# tnt-3 (TropoNin T), Caenorhabditis elegans [H2KYL8]

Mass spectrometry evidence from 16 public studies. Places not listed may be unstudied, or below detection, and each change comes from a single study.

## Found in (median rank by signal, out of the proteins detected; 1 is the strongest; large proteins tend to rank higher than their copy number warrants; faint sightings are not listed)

  whole organism | no. 1800 of 4500 (5 studies, 1100 to 2700)
  whole body | no. 2200 of 5100 (4 studies, 1000 to 2500)
  young adult | no. 2700 of 5200 (2 studies, 2300 to 3200)
  larva | no. 2200 of 3300 (1 study)
  whole animal | no. 2800 of 5000 (3 studies, 1700 to 3500)

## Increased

  whole L1 larvae of Caenorhabditis elegans (wild type N2); UV-B (60 mJ/cm2, 6 h) vs mock treatment: 1.6-fold (n=5)
  whole L1 larvae of Caenorhabditis elegans lin-52(n771) mutants; UV-B (60 mJ/cm2, 6 h) vs mock treatment: 1.8-fold (n=5)
  whole adult C. elegans worms; daf-2(e1370) vs wild type, both at day 15 of adulthood: 2.3-fold (n=4)

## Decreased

  whole adult C. elegans worms; day 15 vs day 1 of adulthood, wild type: 3.1-fold (n=4)
  1-day-old adult Caenorhabditis elegans sek-1 mutant worms; cisplatin (300 ug/ml, 6 h) vs untreated, in sek-1 mutants: 1.3-fold (n=4)